Homo sapiens G-protein coupled receptor 143 (GPR143) [P51810]

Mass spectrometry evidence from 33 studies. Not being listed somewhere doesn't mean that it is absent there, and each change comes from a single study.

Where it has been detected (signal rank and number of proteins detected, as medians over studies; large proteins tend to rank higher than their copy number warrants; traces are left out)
• iris	#330 of 2800 (1 study)
• MNT-1 cells	#610 of 5800 (2 studies, 540 to 690)
• UPMM3 cells	#620 of 3200 (1 study)
• OMM2.5 cells	#680 of 3400 (1 study)
• UPMD2 cells	#780 of 3200 (1 study)
• iPSC-derived retinal pigment epithelium	#1400 of 7600 (1 study)
• UPMM2 cells	#900 of 3000 (1 study)
• OMM2.3 cells	#1200 of 3300 (1 study)
• SK-MEL-28 cells	#3000 of 11000 (1 study)
• MEL202 R625G-DEG cells	#3100 of 7900 (1 study)
• melanoma	#2900 of 6100 (2 studies, 2500 to 3300)
• MelJuSo cells	#3100 of 6700 (1 study)
• BLM cells	#3600 of 7700 (1 study)
• retinal pigment epithelium	#3600 of 7100 (1 study)
• brain endothelial cells	#4100 of 8500 (1 study)
• induced pluripotent stem cells	#4100 of 7800 (6 studies, 3200 to 5400)
• lung endothelial cells	#4400 of 8500 (1 study)
• embryonic stem cells	#4000 of 6900 (1 study)
• SK-MEL-2 cells	#4200 of 6600 (1 study)
• kidney endothelial cells	#5100 of 8500 (1 study)
• HUVEC	#5200 of 8500 (1 study)

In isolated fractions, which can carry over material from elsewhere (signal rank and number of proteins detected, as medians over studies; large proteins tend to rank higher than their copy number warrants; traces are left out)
• ARPE-19 cells, late endosomes	#76 of 2400 (1 study)
• metastatic melanoma tissue, extracellular vesicles	#400 of 6000 (1 study)
• OMM2.5 cells, extracellular vesicles	#280 of 1600 (1 study)
• ARPE-19 cells, early endosomes	#350 of 2600 (1 study)
• HepG2 cells, mitochondria	#490 of 1700 (1 study)
• retinal pigment epithelium, mitochondria-enriched fraction	#1000 of 4100 (1 study)

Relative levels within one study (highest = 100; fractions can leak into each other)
• skin cancer cell lines 100, liver cancer cell lines 18, thyroid cancer cells 17
• SH-4 cells 100, SK-MEL-1 cells 80, SK-MEL-3 cells 56, G-361 cells 24, down to RPMI-7951 cells 1
• induced pluripotent stem cells 100, iPSC-derived endothelial cells 6

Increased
• human A549 lung adenocarcinoma cells; dexamethasone (1 µM, 48 h) vs untreated: 1.9-fold (n=4)
• human H9 embryonic stem cells grown on Matrigel after passage on mouse feeder fibroblasts; DAP5 shRNA knockdown vs non-targeting shRNA: 2.1-fold (n=4)
• human induced pluripotent stem cells 201B7 vs human dermal fibroblasts HDF1388 in culture; iPSC 201B7 vs parental dermal fibroblasts: quantified only in iPSC (n=3)
• human OMM2.5 uveal melanoma cells expressing Cas9 with a doxycycline-inducible CDS2 sgRNA; doxycycline-induced CDS2 knockout vs DMSO vehicle: 1.6-fold (n=3)
• human SK-MEL-2 melanoma cells; CDS2 knockout vs control sgRNA: 1.9-fold (n=4)

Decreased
• human hiPSC-derived Ngn2-induced neurons vs human hiPSCs; Ngn2-induced neurons (18 days) vs hiPSCs: 24-fold (n=2)
• human iPSC-derived cells carrying doxycycline-inducible NGN2, cultured feeder-free; day 7 of neuronal induction vs undifferentiated iPSCs: quantified only in iPSC (n=3)
• human iPSC-derived cells carrying doxycycline-inducible NGN2, cultured feeder-free; day 14 of neuronal induction vs undifferentiated iPSCs: quantified only in iPSC (n=3)
• human iPSC-derived endothelial cells vs human induced pluripotent stem cells; iPSC-derived endothelial cells (day 21) vs undifferentiated iPSCs: 9.8-fold (n=3)
• human KOLF2.1J iPSCs differentiated into neurons in culture; day 3 of neuronal differentiation vs undifferentiated iPSCs: quantified only in day 0 (n=5)
• human KOLF2.1J iPSCs differentiated into neurons in culture; day 7 of neuronal differentiation vs undifferentiated iPSCs: quantified only in day 0 (n=5)
• human KOLF2.1J iPSCs differentiated into neurons in culture; day 10 of neuronal differentiation vs undifferentiated iPSCs: quantified only in day 0 (n=5)
• human KOLF2.1J iPSCs differentiated into neurons in culture; day 14 of neuronal differentiation vs undifferentiated iPSCs: quantified only in day 0 (n=5)
• human KOLF2.1J iPSCs differentiated into neurons in culture; day 21 of neuronal differentiation vs undifferentiated iPSCs: quantified only in day 0 (n=5)
• human K029A melanoma cells; chronic BRAF-inhibitor resistant vs parental, both DMSO-treated: 13-fold (n=3)
• human K029A melanoma cells; pitavastatin plus GGPP vs pitavastatin alone, in BRAF-inhibitor resistant cells: 1.4-fold (n=3)
• human induced pluripotent stem cell-derived retinal pigment epithelium monolayers; 48 h after enzymatic dissociation vs undissociated monolayer: 1.5-fold (n=3)

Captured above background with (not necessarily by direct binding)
• primary high-grade serous ovarian cancer cells derived from patient ascites and cultured ex vivo; 3D spheres enriched for cancer stem cells vs adherent 2D culture: 2.4-fold (n=10)

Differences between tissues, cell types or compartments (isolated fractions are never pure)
• Homo sapiens; HUVECs vs iPSCs: quantified only in iPSC (n=3)